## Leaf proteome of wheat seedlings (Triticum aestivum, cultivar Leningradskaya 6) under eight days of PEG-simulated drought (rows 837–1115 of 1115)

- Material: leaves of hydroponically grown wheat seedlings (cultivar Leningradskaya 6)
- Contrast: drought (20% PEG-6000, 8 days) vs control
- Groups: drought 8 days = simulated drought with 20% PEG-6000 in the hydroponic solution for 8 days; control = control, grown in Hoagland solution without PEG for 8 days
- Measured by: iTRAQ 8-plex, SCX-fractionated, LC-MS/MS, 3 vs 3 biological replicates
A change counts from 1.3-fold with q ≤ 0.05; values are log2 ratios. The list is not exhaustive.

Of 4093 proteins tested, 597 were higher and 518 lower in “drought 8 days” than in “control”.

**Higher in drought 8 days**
Gene or accession,Accession,Description,Log2 ratio,Consistent replicates
TRAES_3BF062500090CFD_c1,A0A077RVD7,Single-stranded DNA binding protein Ssb-like OB fold domain-containing protein,+0.5,3/3
LOC100038340,A0A3B6DA09,Leucine-rich repeat-containing N-terminal plant-type domain-containing protein,+0.5,3/3
LOC123054409,A0A3B6DI12,Plant heme peroxidase family profile domain-containing protein,+0.5,3/3
LOC123187046,A0A3B6ARA3,CP12 domain-containing protein,+0.5,3/3
LOC606366,A0A3B6H1E6,Glucan endo-1 3-beta-D-glucosidase,+0.5,3/3
LOC123113177,A0A3B6LSN3,MBD domain-containing protein,+0.5,3/3
LOC123182518,A0A1D5SGL2,NAD(P)H dehydrogenase (quinone),+0.5,3/3
Xip-R1,A7BJ77,Xylanase inhibitor,+0.5,3/3
LOC123188559,A0A3B6AX99,ribose-5-phosphate isomerase,+0.5,3/3
CAMPLR22A2D_LOCUS2512,A0A2X0TVI7,Genome assembly chromosome: II,+0.5,3/3
LOC123098914,A0A3B6JR58,Cold responsive protein,+0.5,3/3
CAMPLR22A2D_LOCUS2609,A0A2X0SI00,Dirigent protein,+0.5,3/3
LOC123189211,A0A3B6AZA7,DNA/RNA-binding protein Alba-like domain-containing protein,+0.5,3/3
CAMPLR22A2D_LOCUS4132,A0A1D5UQ92,Genome assembly chromosome: II,+0.5,3/3
LOC123123353,A0A3B6N1I7,Photosystem I reaction center subunit II chloroplastic,+0.5,3/3
LOC123055415,A0A3B6U7G0,chitinase,+0.5,3/3
LOC123079590,A0A3B6GY13,Expansin,+0.5,3/3
LOC123123360,A0A3B6N068,DUF642 domain-containing protein,+0.5,3/3
LOC123155966,A0A3B6SH56,NmrA-like domain-containing protein,+0.5,3/3
LOC123078918,A0A0H4TM98,chitinase,+0.5,3/3
A0A3B6EP65,A0A3B6EP65,Cysteine proteinase inhibitor,+0.5,3/3
LOC123045662,A0A3B6CAK7,PDZ domain-containing protein,+0.5,3/3
LOC123189117,A0A3B6AYW4,NAD(P)-binding domain-containing protein,+0.5,3/3
LOC123128206,A0A3B6NT53,ADP/ATP translocase,+0.5,3/3
LOC123106054,A0A3B6KUP1,Apyrase,+0.5,3/3
LOC123085487,A0A3B6HUG0,PsbP C-terminal domain-containing protein,+0.5,3/3
LOC123091482,A0A3B5YWP7,Low-temperature-induced 65 kDa protein,+0.5,3/3
LOC123114253,A0A3B6LXL8,Prohibitin,+0.5,3/3
LOC123161294,A0A3B6SD34,PsbP C-terminal domain-containing protein,+0.5,3/3
LOC123137907,A0A3B5Z154,Cysteine proteinase inhibitor,+0.5,3/3
TRAES_3BF073600030CFD_c1,W5CY88,Glutaredoxin-dependent peroxiredoxin,+0.5,3/3
LOC123088177,A0A3B6I1L7,Succinate dehydrogenase subunit 5 mitochondrial,+0.5,3/3
CAD12,A0A1D6BJ11,cinnamyl-alcohol dehydrogenase,+0.5,3/3
LOC123091533,A0A1D5XV56,Elongation factor P,+0.5,3/3
LOC123121469,A0A3B6MRW8,Enoyl reductase (ER) domain-containing protein,+0.5,3/3
LOC543158,A0A3B6QAJ9,Mitochondrial ATP synthase,+0.5,3/3
LOC123043839,A0A3B6C3K4,Metallo-beta-lactamase domain-containing protein,+0.5,3/3
GATC,A0A3B6LSU0,Glutamyl-tRNA(Gln) amidotransferase subunit C chloroplastic/mitochondrial,+0.5,3/3
CAMPLR22A2D_LOCUS2316,W5C4T7,Genome assembly chromosome: II,+0.5,3/3
LOC123063162,A0A3B6EQ25,Uncharacterized protein,+0.5,3/3
A0A3B6EPN4,A0A3B6EPN4,Ribonuclease T(2),+0.5,3/3
LOC123052127,A0A3B6D9L7,Uncharacterized protein,+0.5,3/3
LOC123098013,W5DWP7,Complex 1 LYR protein domain-containing protein,+0.5,3/3
LOC123182455,A0A3B5ZXR6,Cysteine proteinase inhibitor,+0.5,3/3
LOC123123707,A0A3B6N2E6,Dipeptidylpeptidase IV N-terminal domain-containing protein,+0.5,3/3
CAMPLR22A2D_LOCUS4394,A0A1D5UKQ5,Genome assembly chromosome: II,+0.5,3/3
LOC123051845,A0A3B5Y0I3,Uncharacterized protein,+0.5,3/3
A0A3B5YU22,A0A3B5YU22,PLAT domain-containing protein,+0.5,3/3
LOC123138725,A0A3B6PQI1,Uncharacterized protein,+0.5,3/3
LOC123149683,A0A3B6RG17,GST N-terminal domain-containing protein,+0.5,3/3
CYP20-2,Q6XPZ4,Peptidyl-prolyl cis-trans isomerase,+0.5,3/3
LOC123188429,A0A3B6AVR1,Uncharacterized protein,+0.5,3/3
LOC123045572,A0A3B6C7U3,(S)-ureidoglycine aminohydrolase cupin domain-containing protein,+0.5,3/3
LOC543144,A0A3B5ZUF8,Uncharacterized protein,+0.5,3/3
A0A3B6TXX4,A0A3B6TXX4,PsbP C-terminal domain-containing protein,+0.5,3/3
LOC123144119,A0A3B6QCW3,Fiber protein Fb15,+0.5,3/3
LOC123142920,A0A3B6QB53,Rhodanese domain-containing protein,+0.5,3/3
LOC123135098,A0A3B5YZL3,Uncharacterized protein,+0.5,3/3
LOC123191521,A0A3B5XVS5,Fungal lipase-like domain-containing protein,+0.5,3/3
A0A3B6QGD5,A0A3B6QGD5,HMG box domain-containing protein,+0.5,3/3
CAMPLR22A2D_LOCUS1580,W5C2W1,(S)-2-hydroxy-acid oxidase,+0.5,3/3
LOC123097611,A0A3B6JKD5,HIT domain-containing protein,+0.5,3/3
LOC123088579,A0A3B6TB53,VWFA domain-containing protein,+0.5,3/3
LOC123165292,A0A3B6TJ25,Stress up-regulated Nod 19 protein,+0.5,3/3
LOC123164533,A0A1D6CZK2,Uncharacterized protein,+0.5,3/3
LOC123168005,A0A1D6SDQ8,Uncharacterized protein,+0.5,3/3
A0A3B5Z0A0,A0A3B5Z0A0,Uncharacterized protein,+0.5,3/3
LOC123054394,A0A3B6DM64,glucose-6-phosphate 1-epimerase,+0.5,3/3
LOC123144416,A0A3B6QG11,50S ribosomal protein L21 chloroplastic,+0.5,3/3
LOC123184521,A0A3B5XSZ5,Peptidyl-prolyl cis-trans isomerase,+0.5,3/3
LOC123122702,A0A3B6MXQ8,MBD domain-containing protein,+0.5,3/3
LOC123150809,A0A3B6RHE4,NmrA-like domain-containing protein,+0.5,3/3
LOC123189023,A0A3B6C6K3,SAM domain-containing protein,+0.5,3/3
LOC123097871,A0A3B6HS27,Histone H2B,+0.5,3/3
LOC123063146,A0A3B6ESX0,50S ribosomal protein L27 chloroplastic,+0.5,3/3
LOC123143457,A0A3B6U3G6,Transferring glycosyl group transferase,+0.5,3/3
LOC123078979,A0A3B6GUV4,THAP4-like heme-binding beta-barrel domain-containing protein,+0.5,3/3
LOC123105682,A0A3B6KSP7,NAD(P)-binding domain-containing protein,+0.5,3/3
LOC123161869,A0A3B6SF84,FAD/NAD(P)-binding domain-containing protein,+0.5,3/3
A0A3B5XTU1,A0A3B5XTU1,Subtilisin-chymotrypsin inhibitor-2A,+0.5,3/3
LOC123074686,A0A3B6GUS9,Histone H3,+0.5,3/3
LOC123124788,A0A3B6MRZ8,SHSP domain-containing protein,+0.5,3/3
A0A3B6PG11,A0A3B6PG11,Uncharacterized protein,+0.4,3/3
LOC123190072,A0A3B6B2J2,HMG box domain-containing protein,+0.4,3/3
A0A3B6GXH5,A0A3B6GXH5,ATPase F1/V1/A1 complex alpha/beta subunit nucleotide-binding domain-containing protein,+0.4,3/3
LOC123121549,A0A3B6MRX0,20 kDa chaperonin chloroplastic,+0.4,3/3
LOC123110886,A0A3B6LIE6,DM2 domain-containing protein,+0.4,3/3
LOC123137580,A0A3B6PPF1,BolA-like protein,+0.4,3/3
CYN,A0A3B5ZS22,Cyanate hydratase,+0.4,3/3
A0A3B6LSV5,A0A3B6LSV5,Sec-independent protein translocase protein TATA chloroplastic,+0.4,3/3
LOC123110141,A0A3B6LF34,Thaumatin-like protein,+0.4,3/3
whGRP-1,Q41518,Single-stranded nucleic acid binding protein,+0.4,3/3
LOC123189902,A0A3B6B2P5,Uncharacterized protein,+0.4,3/3
atpE,P69443,"ATP synthase epsilon chain, chloroplastic",+0.4,3/3
A0A3B6FNR1,A0A3B6FNR1,Salt stress root protein RS1,+0.4,3/3
TRAES_3BF067200020CFD_c1,B2B9T8,V-type proton ATPase subunit F,+0.4,3/3
LOC123096532,A0A3B6JI43,Uncharacterized protein,+0.4,3/3
LOC123087671,A0A3B6I0V8,30S ribosomal protein S6 alpha chloroplastic,+0.4,3/3
LOC123132042,A0A3B6NLE4,Mitochondrial ATP synthase,+0.4,3/3
LOC123060310,A0A3B6ECI3,Dienelactone hydrolase domain-containing protein,+0.4,3/3
LOC123132353,A0A341WW51,Lipoxygenase,+0.4,3/3
A0A3B6B7A2,A0A3B6B7A2,Bet v I/Major latex protein domain-containing protein,+0.4,3/3
LOC123090812,A0A3B6IMN3,Plastid lipid-associated protein/fibrillin conserved domain-containing protein,+0.4,3/3
LOC123104413,A0A1D5YYZ5,2Fe-2S ferredoxin-type domain-containing protein,+0.4,3/3
A0A3B6SC09,A0A3B6SC09,Heat shock factor binding protein,+0.4,3/3
LOC123119954,A0A3B6MN40,adenylate kinase,+0.4,3/3
LOC123145881,W5G5Q1,Cytochrome b5 heme-binding domain-containing protein,+0.4,3/3
LOC123040814,A0A3B5XWM9,Uncharacterized protein,+0.4,3/3
A0A3B6MP63,A0A3B6MP63,DUF3700 domain-containing protein,+0.4,3/3
LOC123136719,A0A3B6PLM0,Chlorophyll a-b binding protein chloroplastic,+0.4,3/3
LOC123053877,A0A3B5Y1E9,Nitronate monooxygenase domain-containing protein,+0.4,3/3
LOC123137455,A0A3B6PKT6,RRM domain-containing protein,+0.4,3/3
LOC123085512,A0A3B6HS77,GST N-terminal domain-containing protein,+0.4,3/3
petC,Q7X9A6,"Cytochrome b6-f complex iron-sulfur subunit, chloroplastic",+0.4,3/3
LOC123105658,A0A3B6KQK1,Dihydrolipoamide acetyltransferase component of pyruvate dehydrogenase complex,+0.4,3/3
LOC123060647,A0A3B6ECJ1,SOUL heme-binding protein,+0.4,3/3
LOC123167141,A0A3B6TLT2,Uncharacterized protein,+0.4,3/3
LOC123098431,W5EHI0,NADH dehydrogenase [ubiquinone] 1 alpha subcomplex subunit 13,+0.4,3/3
LOC123092513,A0A3B6IS20,hydroxyisourate hydrolase,+0.4,3/3
LOC123094469,A0A3B6IMD4,Thioredoxin domain-containing protein,+0.4,3/3
LOC100125679,A0A3B6CBN7,Cold-responsive protein,+0.4,3/3
LOC123128498,A0A3B6NUK7,Thioredoxin domain-containing protein,+0.4,3/3
LOC123161164,A0A3B6SRB3,HIT domain-containing protein,+0.4,3/3
LOC123119080,A0A3B6MID4,Lipoxygenase,+0.4,3/3
LOC123125985,A0A1D6RDB4,NADH dehydrogenase [ubiquinone] 1 beta subcomplex subunit 10-B,+0.4,3/3
LOC123152387,A0A3B6RIT2,RRM domain-containing protein,+0.4,3/3
LOC123180067,A0A3B5ZNE8,Cupin type-1 domain-containing protein,+0.4,3/3
LOC123085806,A0A3B6HV22,Uroporphyrinogen decarboxylase,+0.4,3/3
LOC542992,A0A3B6LUL8,Glutathione S-transferase,+0.4,3/3
LOC123142306,A0A3B5Z3Y7,Uncharacterized protein,+0.4,3/3
Q4U0C9,Q4U0C9,Stress responsive protein,+0.4,3/3
LOC123079258,A0A3B6GZN7,Uncharacterized protein,+0.4,3/3
pTIF,E6Y3A2,Putative translation initiation factor,+0.4,3/3
LOC123080877,A0A3B6H455,Thioredoxin domain-containing protein,+0.4,3/3
LOC123132361,A0A3B6NMG8,Enoyl reductase (ER) domain-containing protein,+0.4,3/3
LOC123169574,A0A3B6T7D3,Sucrose:fructan 6-fructosyltransferase,+0.4,3/3
CAMPLR22A2D_LOCUS2581,W5BRQ1,Genome assembly chromosome: II,+0.4,3/3
LOC123098057,A0A3B6IVC3,Prokaryotic-type class I peptide chain release factors domain-containing protein,+0.4,3/3
LOC123148856,A0A3B6RKQ5,HMA domain-containing protein,+0.4,3/3
LOC123143563,W5GSQ4,Complex 1 LYR protein domain-containing protein,+0.4,3/3
LOC123047003,A0A3B5XYP5,Chloroplast inner envelope protein,+0.4,3/3
LOC123078884,A0A3B6GV04,NAD(P)-binding domain-containing protein,+0.4,3/3
CAMPLR22A2D_LOCUS2419,W5ASA4,Genome assembly chromosome: II,+0.4,3/3
LOC123092521,A0A3B6IS09,GST N-terminal domain-containing protein,+0.4,3/3
LOC123179747,A0A3B5ZMJ8,Peroxisomal membrane protein PEX14,+0.4,3/3
LOC123113146,A0A3B6LSH6,RRM domain-containing protein,+0.4,3/3
LOC123088321,A0A3B6I205,Haloacid dehalogenase-like hydrolase domain-containing protein 3,+0.4,3/3
LOC123052378,A0A3B6DA29,PPIase cyclophilin-type domain-containing protein,+0.4,3/3
LOC123134517,A0A3B6PPL6,peptidylprolyl isomerase,+0.4,3/3
LOC123189226,A0A3B6AYW6,GrpE protein homolog,+0.4,3/3
NFYB-A3,A0A0A7LYY5,CCAAT-binding transcription factor A,+0.4,3/3
LOC606321,A0A3B6AT42,Plastid lipid-associated protein/fibrillin conserved domain-containing protein,+0.4,3/3
LOC123068809,A0A3B5Y6W5,50S ribosomal protein L12 chloroplastic,+0.4,3/3
LOC123060373,A0A3B6EBM8,Mitochondrial-processing peptidase subunit alpha,+0.4,3/3
LOC123062076,A0A3B6EIP9,Casein kinase substrate phosphoprotein PP28 domain-containing protein,+0.4,3/3
LOC123168995,A0A3B6TWF8,Xyloglucan endotransglucosylase/hydrolase,+0.4,3/3
CAMPLR22A2D_LOCUS3239,A0A1D5UH46,Aldose 1-epimerase,+0.4,3/3
A0A3B6JKD1,A0A3B6JKD1,Uncharacterized protein,+0.4,3/3
rpl14,Q95H51,Large ribosomal subunit protein uL14c,+0.4,3/3
LOC123167532,A0A3B6TBJ3,Haloacid dehalogenase-like hydrolase domain-containing protein Sgpp,+0.4,3/3
LOC123084813,A0A3B6HMG9,DNA/RNA-binding protein Alba-like domain-containing protein,+0.4,3/3
LOC123110436,A0A3B6LGK2,Phosphoribulokinase/uridine kinase domain-containing protein,+0.4,3/3
A0A3B6TVS2,A0A3B6TVS2,L-dopachrome isomerase,+0.4,3/3
LOC123166895,A0A3B6TQN0,peptidylprolyl isomerase,+0.4,3/3
LOC123137946,A0A3B6PQS2,ATP synthase subunit O mitochondrial,+0.4,3/3
LOC123132423,A0A3B6NLC6,4-hydroxyphenylpyruvate dioxygenase,+0.4,3/3
A0A3B6I211,A0A3B6I211,40S ribosomal protein S25,+0.4,3/3
LOC123149566,A0A3B6RN88,Uncharacterized protein,+0.4,3/3
LOC123051368,A0A3B5Y082,Glutathione transferase,+0.4,3/3
LOC100037561,A0A3B6IKM2,RRM domain-containing protein,+0.4,3/3
LOC123121487,A0A3B6MRF9,Dihydrolipoamide acetyltransferase component of pyruvate dehydrogenase complex,+0.4,3/3
A0A3B6DGG0,A0A3B6DGG0,Thioredoxin domain-containing protein,+0.4,3/3
LOC780657,A0A3B6NW11,Uncharacterized protein,+0.4,3/3
LOC123149262,A0A3B6RQX1,fructose-bisphosphatase,+0.4,3/3
TaThf1,Q5YL57,Chloroplast-localized Ptr ToxA-binding protein1,+0.4,3/3
atpB,P20858,"ATP synthase subunit beta, chloroplastic",+0.4,3/3
LOC123098662,A0A3B6JNC2,Proteasome subunit alpha type,+0.4,3/3
LOC123145556,A0A3B6QLD3,peptidylprolyl isomerase,+0.4,3/3
A0A3B6PN45,A0A3B6PN45,Prohibitin,+0.4,3/3

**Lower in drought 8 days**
Gene or accession,Accession,Name,Log2 ratio,Consistent replicates
TaALAD1b,F8WTQ6,Delta-aminolevulinic acid dehydratase,-0.5,3/3
A0A3B6NTN6,A0A3B6NTN6,threonine--tRNA ligase,-0.5,3/3
LOC123097358,A0A3B6JJL7,Cystathionine gamma-synthase,-0.5,3/3
LOC123144510,A0A3B6QGX7,Apoptosis inhibitor 5,-0.5,3/3
LOC123180745,A0A3B5ZSP2,ER membrane protein complex subunit 1,-0.4,3/3
LOC123165104,A0A3B6TM18,PPIase cyclophilin-type domain-containing protein,-0.4,3/3
LOC123147480,A0A3B6RKD2,J domain-containing protein,-0.4,3/3
LOC123187503,A0A1D5TPB6,Ribosomal protein L19,-0.4,3/3
LOC123086496,A0A3B6HYB9,SRP54-type proteins GTP-binding domain-containing protein,-0.4,3/3
LOC123146035,A0A3B6QMN1,Fe2OG dioxygenase domain-containing protein,-0.4,3/3
LOC123097659,A0A3B6JIP4,Thioredoxin domain-containing protein,-0.4,3/3
A0A3B5ZQJ8,A0A3B5ZQJ8,glutathione transferase,-0.4,3/3
A0A3B6R8E6,A0A3B6R8E6,Ribosome-binding factor A,-0.4,3/3
TRAES_3BF139100030CFD_c1,W5CPX1,Uridine 5'-monophosphate synthase,-0.4,3/3
LOC606336,Q5I7L1,Ribosomal protein L13a,-0.4,3/3
LOC123061605,A0A3B5Y493,assimilatory sulfite reductase (ferredoxin),-0.4,3/3
LOC123045772,A0A3B6CB33,galactinol--sucrose galactosyltransferase,-0.4,3/3
LOC123188631,A0A3B6AXG8,Pyruvate kinase,-0.4,3/3
LOC123069649,A0A3B6FPR7,Aconitate hydratase,-0.4,3/3
LOC543072,A0A3B6LRZ6,Beta-glucosidase,-0.4,3/3
rps8,Q95H52,Small ribosomal subunit protein uS8c,-0.4,3/3
pds,C4PW00,Phytoene dehydrogenase,-0.4,3/3
LOC123123224,A0A3B6MZJ5,Lysine--tRNA ligase,-0.4,3/3
LOC123104528,A0A3B6KJM7,NEDD8-activating enzyme E1 regulatory subunit,-0.4,3/3
rps18,Q95H55,Small ribosomal subunit protein bS18c,-0.4,3/3
LOC123181675,A0A3B5ZV64,Serine hydroxymethyltransferase,-0.4,3/3
LOC123086042,A0A3B6HSS3,ABC transporter domain-containing protein,-0.4,3/3
LOC123180528,A0A1D5SLI4,40S ribosomal protein S4,-0.4,3/3
PDI3,Q93XQ7,Protein disulfide-isomerase,-0.4,3/3
LOC123112716,A0A3B6LQ83,NAD-dependent epimerase/dehydratase domain-containing protein,-0.4,3/3
LOC100682494,A0A3B6PN36,STI1 domain-containing protein,-0.4,3/3
A0A3B6PLE4,A0A3B6PLE4,Isopropylmalate dehydrogenase-like domain-containing protein,-0.4,3/3
FBA5,W5EDL3,Fructose-bisphosphate aldolase,-0.4,3/3
A0A3B6I6K2,A0A3B6I6K2,6-phosphogluconate dehydrogenase decarboxylating,-0.4,3/3
LOC123168988,A0A341Y4U2,V-type proton ATPase catalytic subunit A,-0.4,3/3
LOC123061175,A0A3B6EF27,ATP citrate synthase,-0.4,3/3
A0A3B6JGG1,A0A3B6JGG1,Calcium-dependent protein kinase,-0.4,3/3
LOC123122890,A0A3B6MWT3,Alpha-1 4 glucan phosphorylase,-0.4,3/3
LOC123103760,A0A3B6KH16,Chlorophyll a-b binding protein chloroplastic,-0.4,3/3
LOC123080643,A0A3B6H5T0,Uncharacterized protein,-0.4,3/3
LOC123040796,A0A3B5XXV7,Heat shock 70 kDa protein 14,-0.4,3/3
LOC123080074,A0A3B6H360,WPP domain-containing protein,-0.4,3/3
CAMPLR22A2D_LOCUS1617,W5C5K4,Genome assembly chromosome: II,-0.4,3/3
LOC123131976,A0A3B6NJC3,Lil3 protein,-0.4,3/3
LOC123111042,A0A3B6LIN4,4-coumarate--CoA ligase,-0.4,3/3
LOC123131748,A0A3B6NJT9,Uncharacterized protein,-0.4,3/3
LOC123061773,L7PE91,Farnesyl pyrophosphate synthase,-0.4,3/3
A0A3B6AZG5,A0A3B6AZG5,PdxS/SNZ N-terminal domain-containing protein,-0.4,3/3
LOC123181541,A0A3B5XZP2,Major facilitator superfamily (MFS) profile domain-containing protein,-0.4,3/3
LOC123145549,A0A3B6QKG3,Peptidase M16C associated domain-containing protein,-0.4,3/3
TRAES_3BF003200130CFD_c1,A0A077RVB3,UDP-arabinopyranose mutase,-0.4,3/3
TAA_ctg0954b.00420.1,D8L9U6,Eukaryotic translation initiation factor 3 subunit A,-0.4,3/3
LOC123190099,A0A3B6B4I1,Cyclic nucleotide-binding domain-containing protein,-0.4,3/3
LOC123123294,A0A1D5ZBB4,Uncharacterized protein,-0.4,3/3
A0A3B6LM27,A0A3B6LM27,Uncharacterized protein,-0.4,3/3
Pr-1-1,C3UZE5,Pathogenesis-related protein 1-1,-0.4,3/3
LOC123120301,A0A3B6MP06,2-isopropylmalate synthase,-0.4,3/3
LOC123095882,A0A3B6JFJ4,NADH dehydrogenase [ubiquinone] iron-sulfur protein 1 mitochondrial,-0.4,3/3
LOC100682403,A0A3B6ITH3,alanine--glyoxylate transaminase,-0.4,3/3
LOC123076868,A0A3B6GK82,Uncharacterized protein,-0.4,3/3
LOC123122578,A0A3B6MVG2,PB1 domain-containing protein,-0.4,3/3
LOC123046778,A0A3B6CFK1,Aminomethyltransferase,-0.4,3/3
LOC123104245,A0A3B6KKR3,FAD dependent oxidoreductase domain-containing protein,-0.4,3/3
LOC123160303,A0A3B6SI60,Elongation factor 1-gamma 2,-0.4,3/3
LOC123061864,A0A3B6ELU1,glutamate synthase (NADH),-0.4,3/3
LOC123106012,A0A3B6KS35,PCI domain-containing protein,-0.4,3/3
LOC123190566,A0A3B6DKN0,NAD-dependent epimerase/dehydratase domain-containing protein,-0.4,3/3
rps12-A,P24066,Small ribosomal subunit protein uS12cz/uS12cy,-0.4,3/3
cdpk1,Q6KCK6,Putative calcium-dependent protein kinase,-0.4,3/3
LOC123076892,A0A3B6GM56,Uncharacterized protein,-0.4,3/3
LOC123077627,A0A3B6GQ57,Phospholipase D,-0.4,3/3
LOC123123864,A0A3B6N401,STI1/HOP DP domain-containing protein,-0.4,3/3
A0A3B6NJV1,A0A3B6NJV1,Glycosyltransferase,-0.4,3/3
LOC123155688,A0A3B6SJT3,Enoyl reductase (ER) domain-containing protein,-0.4,3/3
LOC123123169,A0A3B6MY06,40S ribosomal protein S18,-0.4,3/3
LOC123187848,A0A3B6ATE6,Protein kinase domain-containing protein,-0.4,3/3
LOC123187908,A0A3B6AVJ0,Phospho-2-dehydro-3-deoxyheptonate aldolase,-0.4,3/3
LOC123190888,A0A3B6B7W5,histidine--tRNA ligase,-0.4,3/3
LOC123087987,A0A3B6I298,Coatomer subunit beta',-0.4,3/3
A0A3B6NQW2,A0A3B6NQW2,DNA-directed RNA polymerase,-0.4,3/3
A0A3B6A2K0,A0A3B6A2K0,Eukaryotic translation initiation factor 5B,-0.4,3/3
TRAES_3BF184200020CFD_c1,A0A077S002,glutamate--tRNA ligase,-0.4,3/3
LOC123105512,A0A3B6KRK2,Chlorophyll a-b binding protein chloroplastic,-0.4,3/3
LOC123103025,W5G100,Pyruvate kinase,-0.4,3/3
A0A3B6A1F1,A0A3B6A1F1,Acetohydroxy-acid reductoisomerase,-0.4,3/3
LOC123142939,A0A3B6Q8P5,Ferredoxin--NADP reductase chloroplastic,-0.4,3/3
LOC123145807,A0A0C4BK99,Ribosomal protein L35A,-0.4,3/3
LOC123078601,A0A3B6GTA3,Uroporphyrinogen decarboxylase,-0.4,3/3
CAMPLR22A2D_LOCUS333,W5C5K1,Eukaryotic translation initiation factor 3 subunit M,-0.4,3/3
LOC123144383,W5GEB7,Serine/threonine-protein phosphatase,-0.4,3/3
A0A3B6EGX8,A0A3B6EGX8,Coatomer subunit beta,-0.4,3/3
LOC123182833,A0A3B5ZZN9,Ribosomal L28e/Mak16 domain-containing protein,-0.4,3/3
LOC543419,A0A3B6AZ00,1 4-alpha-glucan branching enzyme,-0.4,3/3
TRAES_3BF067800120CFD_c1,A0A077RSQ1,Uncharacterized protein,-0.4,3/3
A0A3B6ELC9,A0A3B6ELC9,TRASH domain-containing protein,-0.4,3/3
LOC123190221,A0A3B6B3A4,coproporphyrinogen oxidase,-0.4,3/3
LOC123111968,A0A3B6LM76,cinnamyl-alcohol dehydrogenase,-0.4,3/3
LOC123045379,A0A3B6C6S4,Histidinol dehydrogenase chloroplastic,-0.4,3/3
LOC123078347,A0A3B6GVX0,RNA helicase,-0.4,3/3
LOC123136634,A0A3B6PJL8,Cytochrome P450,-0.4,3/3